== High-osmolarity-induced transcription protein 1 (HOT1), Saccharomyces cerevisiae [Q03213] ==

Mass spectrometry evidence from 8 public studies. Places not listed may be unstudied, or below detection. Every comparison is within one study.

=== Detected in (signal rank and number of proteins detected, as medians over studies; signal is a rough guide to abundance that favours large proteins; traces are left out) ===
cultured cells — no. 2100 of 3700 (4 studies, 1900 to 2900)

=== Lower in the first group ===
soluble fraction of Saccharomyces cerevisiae cultures | 42 °C for 30 min vs 25 °C | 6.2x (n=6)
Saccharomyces cerevisiae BY4741 cells | 2 h glycerol at 37°C vs glucose, wild type | 2.2x (n=4)

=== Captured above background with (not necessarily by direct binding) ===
anti-FLAG pull-downs from Saccharomyces cerevisiae cells | FLAG-tagged Jlp2 pull-down vs HA-tagged Jlp2 control | 16x (n=4)

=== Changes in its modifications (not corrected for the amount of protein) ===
S129 phosphorylation (Q03213): Saccharomyces cerevisiae cells grown in synthetic dextrose complete medium | rapamycin for 1 h vs untreated, in npr1 deletion cells | 1.5x higher (n=3)
S153 phosphorylation (Q03213): Saccharomyces cerevisiae cells grown in synthetic dextrose complete medium | rim15 deletion vs wild type, both treated with rapamycin for 1 h | 1.8x higher (n=3)
S519 phosphorylation (Q03213): Saccharomyces cerevisiae wild-type cells grown in synthetic dextrose complete medium | nitrogen starvation vs exponential growth, wild type | 2.6x higher (n=6)
T387 phosphorylation (Q03213): Saccharomyces cerevisiae cells grown in synthetic dextrose complete medium | rapamycin for 1 h vs untreated, in npr1 deletion cells | 2.2x lower (n=3)
T520 phosphorylation (Q03213): Saccharomyces cerevisiae wild-type cells grown in synthetic dextrose complete medium | nitrogen starvation vs exponential growth, wild type | 3.6x lower (n=6)